Title: fabp7a – Brain-type fatty acid-binding protein in Danio rerio [Q9I8N9]

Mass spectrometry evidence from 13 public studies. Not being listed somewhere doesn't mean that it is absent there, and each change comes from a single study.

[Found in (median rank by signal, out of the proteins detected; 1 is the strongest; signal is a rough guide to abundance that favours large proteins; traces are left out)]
• medulla oblongata: #48 of 580 (1 study)
• telencephalon: #72 of 700 (1 study)
• embryo: #88 of 1000 (2 studies, 50 to 130)
• tectum and habenula: #86 of 720 (1 study)
• eye: #170 of 1700 (2 studies, 140 to 200)
• testis: #190 of 1100 (1 study)
• larval trunk: #440 of 5700 (1 study)
• liver: #360 of 3000 (2 studies, 310 to 400)
• endothelial cells: #330 of 2000 (1 study)
• PAC2 cells: #1200 of 6400 (1 study)
• larva: #570 of 1300 (1 study)
• sperm: #1700 of 4700 (1 study)
• atrium: #2100 of 5300 (1 study)
• ventricle: #2900 of 5000 (1 study)

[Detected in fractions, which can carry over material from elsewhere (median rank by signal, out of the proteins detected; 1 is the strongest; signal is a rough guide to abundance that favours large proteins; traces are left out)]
• retina photoreceptors, outer segments: #86 of 1000 (1 study)

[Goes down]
• day 28 (late stationary phase) vs day 4 (early exponential phase) — zebrafish PAC2 embryonic cell line cultured cells — 1.8× (n=3)